**GLYMA_02G215700, ZnMc domain-containing protein in Glycine max**

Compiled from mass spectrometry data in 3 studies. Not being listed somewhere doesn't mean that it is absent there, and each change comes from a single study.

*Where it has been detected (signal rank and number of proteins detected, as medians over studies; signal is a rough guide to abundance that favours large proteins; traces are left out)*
* leaf (Glycine max with Tetranychus urticae); rank 180 of 840 (1 study)
* leaf; rank 320 of 1800 (3 studies, 280 to 340)

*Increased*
* first trifoliate leaves of soybean (Williams 82) seedlings grown hydroponically | low phosphate vs high phosphate | 1.7-fold (n=3)
* leaves of soybean plants (Glycine max) | Tetranychus urticae infestation (21 days) vs not infested | 5.2-fold (n=3)